Small molecules identified in elk meat by untargeted LC-MS/MS

Elk meat (Cervus canadensis) was extracted with ethanol and analysed by reverse-phase LC-MS/MS in positive ion mode. Compounds were named by library matching of fragment spectra, which recovers only a small set of familiar molecules.

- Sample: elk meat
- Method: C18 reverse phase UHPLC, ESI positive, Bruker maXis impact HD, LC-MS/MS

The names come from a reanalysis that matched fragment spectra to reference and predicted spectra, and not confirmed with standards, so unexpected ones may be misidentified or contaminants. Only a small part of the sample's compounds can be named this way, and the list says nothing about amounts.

- Anserine
- Carnosine
- Tryptophan
- Tyrosine
- Tyrosyl-proline
- Tyrosyl-Valine

Anserine and carnosine are histidine dipeptides that accumulate in skeletal muscle, where they buffer pH. The tyrosine-containing dipeptides are likely protein breakdown products formed after slaughter.